Francisella tularensis gatB Aspartyl/glutamyl-tRNA(Asn/Gln) amidotransferase subunit B

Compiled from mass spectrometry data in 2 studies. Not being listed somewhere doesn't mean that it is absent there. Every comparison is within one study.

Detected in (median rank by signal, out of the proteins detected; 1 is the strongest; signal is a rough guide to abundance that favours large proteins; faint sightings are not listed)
- cultured cells — no. 320 of 1300 (1 study)

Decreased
- lpxD1 null mutant vs wild type, both at 18 °C [membrane-enriched fraction of Francisella tularensis subsp. novicida U112 cultures]: 1.6x (n=3)
- lpxL null mutant vs wild type, both at 21 °C [membrane-enriched fraction of Francisella tularensis subsp. novicida U112 cultures]: 1.7x (n=3)